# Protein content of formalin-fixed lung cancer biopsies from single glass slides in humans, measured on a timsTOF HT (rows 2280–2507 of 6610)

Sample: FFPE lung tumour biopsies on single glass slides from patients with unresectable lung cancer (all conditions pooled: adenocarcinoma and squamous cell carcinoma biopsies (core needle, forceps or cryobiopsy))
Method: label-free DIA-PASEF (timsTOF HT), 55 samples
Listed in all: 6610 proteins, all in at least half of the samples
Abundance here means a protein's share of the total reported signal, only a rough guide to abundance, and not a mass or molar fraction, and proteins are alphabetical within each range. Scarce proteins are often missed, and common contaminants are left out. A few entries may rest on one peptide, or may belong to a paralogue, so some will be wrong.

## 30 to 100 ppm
Mitochondrial potassium channel ATP-binding subunit (ABCB8)
ATP-binding cassette sub-family F member 1 (ABCF1)
Phosphatidylserine lipase ABHD16A (ABHD16A)
3-ketoacyl-CoA thiolase, peroxisomal (ACAA1)
Acetyl-CoA carboxylase 1 (ACACA)
Acetyl-coenzyme A synthetase 2-like, mitochondrial (ACSS1)
Disintegrin and metalloproteinase domain-containing protein 10 (ADAM10)
Acylglycerol kinase, mitochondrial (AGK)
Glycogen debranching enzyme (AGL)
Aminopeptidase N (ANPEP)
AP-1 complex subunit gamma-like 2 (AP1G2)
Amyloid beta A4 precursor protein-binding family B member 1-interacting protein (APBB1IP)
ADP-ribosylation factor GTPase-activating protein 3 (ARFGAP3)
Arfaptin-2 (ARFIP2)
E3 ubiquitin-protein ligase ARIH1 (ARIH1)
ADP-ribosylation factor-like protein 3 (ARL3)
ADP-ribosylation factor-like protein 6-interacting protein 4 (ARL6IP4)
Armadillo repeat-containing X-linked protein 1 (ARMCX1)
Argininosuccinate lyase (ASL)
V-type proton ATPase subunit C 1 (ATP6V1C1)
Large proline-rich protein BAG6 (BAG6)
BRCA2 and CDKN1A-interacting protein (BCCIP)
Bcl-2-like protein 1 (BCL2L1)
Mitochondrial chaperone BCS1 (BCS1L)
Vesicle transport protein SEC20 (BNIP1)
Bisphosphoglycerate mutase (BPGM)
Complement component C6 (C6)
Voltage-dependent calcium channel subunit alpha-2/delta-1 (CACNA2D1)
Calpain small subunit 1 (CAPNS1)
Calcium-regulated heat-stable protein 1 (CARHSP1)
Chromobox protein homolog 1 (CBX1)
Coiled-coil and C2 domain-containing protein 1A (CC2D1A)
Cell division cycle and apoptosis regulator protein 1 (CCAR1)
Coiled-coil domain-containing protein 22 (CCDC22)
Coiled-coil domain-containing protein 50 (CCDC50)
CD81 antigen (CD81)
Cyclin-dependent kinase 2 (CDK2)
Cyclin-dependent kinase 6 (CDK6)
Centrosomal protein of 128 kDa (CEP128)
Cingulin (CGN)
Calcium homeostasis endoplasmic reticulum protein (CHERP)
Calmin (CLMN)
Lipid scramblase CLPTM1L (CLPTM1L)
CCR4-NOT transcription complex subunit 1 (CNOT1)
Cytochrome c oxidase subunit 7A2-like, mitochondrial (COX7A2L)
Cleavage and polyadenylation specificity factor subunit 2 (CPSF2)
CTP synthase 2 (CTPS2)
Cullin-5 (CUL5)
Death domain-associated protein 6 (DAXX)
Deoxycytidine kinase (DCK)
Dynactin subunit 3 (DCTN3)
ATP-dependent RNA helicase DDX39A (DDX39A)
DNA fragmentation factor subunit alpha (DFFA)
ATP-dependent RNA helicase DHX30 (DHX30)
Dedicator of cytokinesis protein 8 (DOCK8)
Docking protein 2 (DOK2)
E3 ubiquitin-protein ligase DTX3L (DTX3L)
Translation initiation factor eIF2B subunit delta (EIF2B4)
Eukaryotic translation initiation factor 4 gamma 3 (EIF4G3)
Protein enabled homolog (ENAH)
Protein 4.1 (EPB41)
Epithelial cell adhesion molecule (EPCAM)
Epidermal growth factor receptor substrate 15-like 1 (EPS15L1)
ELKS/Rab6-interacting/CAST family member 1 (ERC1)
Ergosterol biosynthetic protein 28 homolog (ERG28)
Electron transfer flavoprotein-ubiquinone oxidoreductase, mitochondrial (ETFDH)
Exocyst complex component 4 (EXOC4)
Protein FAM136A (FAM136A)
Adrenodoxin, mitochondrial (FDX1)
Peptidyl-prolyl cis-trans isomerase FKBP5 (FKBP5)
pre-rRNA 2'-O-ribose RNA methyltransferase FTSJ3 (FTSJ3)
Cyclin-G-associated kinase (GAK)
Glutamine amidotransferase-like class 1 domain-containing protein 3, mitochondrial (GATD3)
Golgi-specific brefeldin A-resistance guanine nucleotide exchange factor 1 (GBF1)
Guanylate-binding protein 6 (GBP6)
Cytokine-like nuclear factor N-PAC (GLYR1)
Guanine nucleotide-binding protein-like 1 (GNL1)
N-acetylglucosamine-1-phosphotransferase subunit gamma (GNPTG)
N-acetylglucosamine-6-sulfatase (GNS)
Gasdermin-D (GSDMD)
Glycophorin-C (GYPC)
Adenosine 5'-monophosphoramidase HINT3 (HINT3)
Hexokinase-3 (HK3)
HLA class II histocompatibility antigen, DQ beta 1 chain (HLA-DQB1)
Iron-sulfur cluster assembly factor IBA57, mitochondrial (IBA57)
DNA-binding protein SMUBP-2 (IGHMBP2)
immunoglobulin heavy variable 3/OR16-12 (non-functional) (IGHV3OR16-12)
Immunoglobulin lambda variable 3-10 (IGLV3-10)
Interleukin-1 receptor antagonist protein (IL1RN)
Inositol monophosphatase 2 (IMPA2)
Inverted formin-2 (INF2)
Interferon-stimulated gene 20 kDa protein (ISG20)
Isochorismatase domain-containing protein 1 (ISOC1)
IST1 homolog (IST1)
Integrin alpha-2 (ITGA2)
Kininogen-1 (KNG1)
Importin subunit alpha-5 (KPNA1)
LanC-like protein 2 (LANCL2)
Legumain (LGMN)
LIM domain-containing protein 2 (LIMD2)
Leupaxin (LPXN)
Protein LSM14 homolog A (LSM14A)
Leukocyte-specific transcript 1 protein (LST1)
LYR motif-containing protein 4 (LYRM4)
Ensconsin (MAP7)
MAP7 domain-containing protein 1 (MAP7D1)
Mitogen-activated protein kinase 13 (MAPK13)
Mitochondrial antiviral-signaling protein (MAVS)
Membrane-bound acylglycerophosphatidylinositol O-acyltransferase MBOAT7 (MBOAT7)
Myelin basic protein (MBP)
Malignant T-cell-amplified sequence 1 (MCTS1)
Meiosis-specific coiled-coil domain-containing protein MEIOC (MEIOC)
[F-actin]-monooxygenase MICAL1 (MICAL1)
Protein MIX23 (MIX23)
Large ribosomal subunit protein mL44 (MRPL44)
Large ribosomal subunit protein uL29m (MRPL47)
S-methyl-5'-thioadenosine phosphorylase (MTAP)
Mitochondrial transcription rescue factor 1 (MTRES1)
Exosome RNA helicase MTR4 (MTREX)
Myeloid-associated differentiation marker (MYADM)
Unconventional myosin-Va (MYO5A)
N-alpha-acetyltransferase 10 (NAA10)
N-alpha-acetyltransferase 15, NatA auxiliary subunit (NAA15)
Alpha-N-acetylgalactosaminidase (NAGA)
Nuclear autoantigenic sperm protein (NASP)
Nibrin (NBN)
NADH dehydrogenase [ubiquinone] iron-sulfur protein 4, mitochondrial (NDUFS4)
NADH dehydrogenase [ubiquinone] iron-sulfur protein 5 (NDUFS5)
E3 ubiquitin-protein ligase NEDD4-like (NEDD4L)
Negative elongation factor B (NELFB)
Ribosome quality control complex subunit NEMF (NEMF)
Nuclear factor 1 B-type (NFIB)
NHL repeat-containing protein 2 (NHLRC2)
H/ACA ribonucleoprotein complex subunit 2 (NHP2)
Nucleoside diphosphate kinase A (NME1)
N-myc-interactor (NMI)
Nucleolar protein 3 (NOL3)
Nurim (NRM)
5'(3')-deoxyribonucleotidase, cytosolic type (NT5C)
Tudor-interacting repair regulator protein (NUDT16L1)
Acyl-coenzyme A diphosphatase NUDT19 (NUDT19)
Nuclear pore glycoprotein p62 (NUP62)
Nuclear pore complex protein Nup85 (NUP85)
Succinyl-CoA:3-ketoacid coenzyme A transferase 1, mitochondrial (OXCT1)
PEST proteolytic signal-containing nuclear protein (PCNP)
Platelet-derived growth factor receptor beta (PDGFRB)
Pyruvate dehydrogenase phosphatase regulatory subunit, mitochondrial (PDPR)
Phosphoacetylglucosamine mutase (PGM3)
Phosphatidylinositol 4-kinase alpha (PI4KA)
Pirin (PIR)
Serine/threonine-protein kinase N1 (PKN1)
Phospholipase B-like 1 (PLBD1)
Phospholipid scramblase 1 (PLSCR1)
Bifunctional polynucleotide phosphatase/kinase (PNKP)
Peptidyl-prolyl cis-trans isomerase E (PPIE)
Peptidyl-prolyl cis-trans isomerase G (PPIG)
Serine/threonine-protein kinase PRP4 homolog (PRP4K)
Pre-mRNA-splicing factor 38A (PRPF38A)
Phosphoribosyl pyrophosphate synthase-associated protein 1 (PRPSAP1)
Phosphoribosyl pyrophosphate synthase-associated protein 2 (PRPSAP2)
Proteasome subunit beta type-5 (PSMB5)
Receptor-type tyrosine-protein phosphatase alpha (PTPRA)
Receptor-type tyrosine-protein phosphatase eta (PTPRJ)
Dihydropteridine reductase (QDPR)
RAS protein activator like-3 (RASAL3)
RNA binding motif protein 10 (RBM10)
RNA-binding protein 3 (RBM3)
Mitochondrial Rho GTPase 1 (RHOT1)
Antiviral innate immune response receptor RIG-I (RIGI)
Ribonuclease T2 (RNASET2)
E3 ubiquitin-protein ligase BRE1A (RNF20)
Ribosome biogenesis regulatory protein homolog (RRS1)
U4/U6.U5 tri-snRNP-associated protein 1 (SART1)
Secretory carrier-associated membrane protein 2 (SCAMP2)
Stromal cell-derived factor 2-like protein 1 (SDF2L1)
Protein transport protein Sec61 subunit alpha isoform 1 (SEC61A1)
Actin-histidine N-methyltransferase (SETD3)
Sphingosine-1-phosphate lyase 1 (SGPL1)
Endophilin-B2 (SH3GLB2)
Long-chain fatty acid transport protein 4 (SLC27A4)
UDP-galactose translocator (SLC35A2)
STE20-like serine/threonine-protein kinase (SLK)
Stromal membrane-associated protein 1 (SMAP1)
SWI/SNF-related matrix-associated actin-dependent regulator of chromatin subfamily E member 1 (SMARCE1)
Beta-2-syntrophin (SNTB2)
SPARC (SPARC)
SPRY domain-containing protein 4 (SPRYD4)
Serine/arginine-rich splicing factor 4 (SRSF4)
Transcription elongation factor SPT6 (SUPT6H)
Synaptophysin-like protein 1 (SYPL1)
Threonine--tRNA ligase, mitochondrial (TARS2)
TBC1 domain family member 15 (TBC1D15)
F-box-like/WD repeat-containing protein TBL1XR1 (TBL1XR1)
Transforming growth factor beta-1 proprotein (TGFB1)
THO complex subunit 3 (THOC3)
THUMP domain-containing protein 1 (THUMPD1)
Thymocyte nuclear protein 1 (THYN1)
Cytotoxic granule associated RNA binding protein TIA1 (TIA1)
Fructose-2,6-bisphosphatase TIGAR (TIGAR)
Mitochondrial import inner membrane translocase subunit Tim9 (TIMM9)
Transmembrane 9 superfamily member 3 (TM9SF3)
Transmembrane protein 184C (TMEM184C)
Transmembrane protein 205 (TMEM205)
Tenascin-X (TNXB)
Torsin-1A (TOR1A)
Tumor protein D52 (TPD52)
Transformer-2 protein homolog alpha (TRA2A)
tRNA (adenine(58)-N(1))-methyltransferase catalytic subunit TRMT61A (TRMT61A)
Tubulin alpha-1C chain (TUBA1C)
U2 snRNP-associated SURP motif-containing protein (U2SURP)
UDP-N-acetylhexosamine pyrophosphorylase (UAP1)
Ubiquitin-like modifier-activating enzyme 7 (UBA7)
Ubiquitin-conjugating enzyme E2 variant 1 (UBE2V1)
Ubiquitin-conjugating enzyme E2 Z (UBE2Z)
UBX domain-containing protein 4 (UBXN4)
Ubiquitin carboxyl-terminal hydrolase isozyme L3 (UCHL3)
Ufm1-specific protease 2 (UFSP2)
Ubiquinol-cytochrome c reductase complex assembly factor 2 (UQCC2)
Ubiquitin-related modifier 1 (URM1)
von Willebrand factor A domain-containing protein 1 (VWA1)
WW domain-binding protein 11 (WBP11)
WD repeat-containing protein 37 (WDR37)
Methylosome protein WDR77 (WDR77)
WAS/WASL-interacting protein family member 1 (WIPF1)
Xaa-Pro aminopeptidase 1 (XPNPEP1)
Zinc finger RNA-binding protein (ZFR)
Pancreatic adenocarcinoma up-regulated factor (ZG16B)
Centromere/kinetochore protein zw10 homolog (ZW10)